== Zea mays ZEAMMB73_Zm00001d036608 (Glycosyl hydrolase family 31 protein) ==

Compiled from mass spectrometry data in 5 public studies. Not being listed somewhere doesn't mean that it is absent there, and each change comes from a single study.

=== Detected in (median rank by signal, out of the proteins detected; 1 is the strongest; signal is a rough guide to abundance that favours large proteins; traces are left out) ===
• root (Zea mays with Herbaspirillum seropedicae) — no. 220 of 1000 (1 study)
• root — no. 420 of 1600 (2 studies, 360 to 480)
• leaf — no. 990 of 1600 (2 studies, 800 to 1200)

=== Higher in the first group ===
• drought (40% field capacity) vs ambient moisture (80% field capacity), both with autoclaved inoculum — roots of greenhouse-grown maize plants inoculated with Andropogon virginicus soil rhizobiota — 3.5-fold (n=3)
• live vs autoclaved Andropogon inoculum, both under ambient moisture — roots of greenhouse-grown maize plants inoculated with Andropogon virginicus soil rhizobiota — 4.7-fold (n=3)

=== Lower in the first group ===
• PEG osmotic stress vs control in tolerant line — leaves of popcorn maize seedlings of the osmotic-tolerant inbred line 1824-2 — quantified only in Tolerant control (n=3)
• PEG osmotic stress vs control in sensitive line — leaves of popcorn maize seedlings of the osmotic-sensitive inbred line 1877-3 — 4.1-fold (n=3)